## Isohyodeoxycholic acid

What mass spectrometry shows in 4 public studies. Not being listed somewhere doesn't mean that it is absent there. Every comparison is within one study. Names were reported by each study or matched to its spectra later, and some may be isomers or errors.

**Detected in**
• colon contents (Mus musculus) [2 studies]
• cecal contents (Mus musculus) [2 studies]
• stomach contents (Mus musculus) [1 study]
• blood plasma (Rattus norvegicus) [1 study]

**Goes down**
• amoxicillin vs vehicle — luminal contents of the cecum of C57BL/6 mice — 110× (n=6)
• amoxicillin vs vehicle — luminal contents of the colon of C57BL/6 mice — 90× (n=5)
• amoxicillin vs vehicle — luminal contents of the proximal small intestine of C57BL/6 mice — 3.4× (n=6)
• amoxicillin vs vehicle — luminal contents of the stomach of C57BL/6 mice — 9.9× (n=6)